## TGGT1_316400B – Tubulin alpha chain, Toxoplasma gondii

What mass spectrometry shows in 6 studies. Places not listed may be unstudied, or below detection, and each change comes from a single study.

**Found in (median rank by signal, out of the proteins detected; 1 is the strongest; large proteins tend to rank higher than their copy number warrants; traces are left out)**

  tachyzoites | rank 20 of 4400 (3 studies, 17 to 30)
  cultured cells | rank 21 of 2600 (1 study)

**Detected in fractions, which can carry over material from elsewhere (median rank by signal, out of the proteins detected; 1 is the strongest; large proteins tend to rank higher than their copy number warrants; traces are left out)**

  tachyzoites, cytoskeleton | rank 12 of 980 (1 study)
  tachyzoites, exosomes | rank 20 of 320 (1 study)
  tachyzoites, ectosomes | rank 30 of 230 (1 study)
  tachyzoites, secreted proteins | rank 88 of 610 (1 study)